Title: Rattus norvegicus Transcription factor Sp1 (Sp1)

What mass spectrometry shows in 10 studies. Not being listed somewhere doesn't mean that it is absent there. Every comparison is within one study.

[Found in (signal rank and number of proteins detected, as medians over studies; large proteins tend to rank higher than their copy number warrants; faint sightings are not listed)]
- thymus: no. 1500 of 3800 (1 study)
- INS-1 cells: no. 2600 of 5000 (1 study)
- NR8383 cells: no. 2900 of 6000 (1 study)
- bone marrow mesenchymal stromal cells: no. 3500 of 7300 (1 study)
- cultured neuronal cells: no. 3200 of 6300 (1 study)
- INS-1E cells: no. 4700 of 10000 (1 study)
- neurointermediate lobe of pituitary: no. 4100 of 6800 (1 study)
- heart primordium: no. 4900 of 7200 (1 study)

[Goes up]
- membrane-enriched fraction of rat L6 myoblast cell line differentiated into myotubes | 3 days of differentiation vs undifferentiated myoblasts | 1.7-fold (n=3)
- membrane-enriched fraction of rat L6 myoblast cell line differentiated into myotubes | 7-day myotubes vs undifferentiated myoblasts | 1.8-fold (n=3)

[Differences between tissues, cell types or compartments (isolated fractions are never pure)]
- Rattus norvegicus INS-1E cells | nucleus vs total lysate | 1.9-fold lower (n=3)

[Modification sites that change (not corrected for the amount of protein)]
- S2 phosphorylation (Q01714): differentiated rat L6 myotubes | hyperosmotic stress vs untreated | 1.9-fold higher (n=3)
- S7 phosphorylation (Q01714): differentiated rat L6 myotubes | hyperosmotic stress vs untreated | 3.2-fold higher (n=3)